Fecal metabolites in hospitalized horses on antibiotics with versus without diarrhea

Hospitalized horses given antibiotics, either as prophylaxis before elective surgery or for an infection, were compared according to whether they developed diarrhea. The two groups were matched for antimicrobial agent, duration of therapy and diet. Feces from the diarrheic horses were collected on the day diarrhea began. Metabolites were extracted from freeze-dried feces and measured by untargeted liquid chromatography–mass spectrometry.

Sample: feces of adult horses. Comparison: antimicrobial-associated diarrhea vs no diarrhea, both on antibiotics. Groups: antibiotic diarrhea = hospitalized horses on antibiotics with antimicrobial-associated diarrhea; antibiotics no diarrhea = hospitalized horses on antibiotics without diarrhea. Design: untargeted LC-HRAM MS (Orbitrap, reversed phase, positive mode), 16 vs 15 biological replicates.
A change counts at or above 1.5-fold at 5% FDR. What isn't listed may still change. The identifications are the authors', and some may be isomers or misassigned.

Of 87 compounds compared, 1 was higher and none lower in “antibiotic diarrhea” than in “antibiotics no diarrhea”.

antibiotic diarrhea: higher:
* Methyl indole-3-acetate	3×, 15/16 agree

Methyl indole-3-acetate is the methyl ester of indole-3-acetic acid, a tryptophan breakdown product made by gut bacteria. Horses with diarrhea were also clinically ill, with fever and inappetence, and received supportive treatment. The antibiotic protocols varied between matched pairs.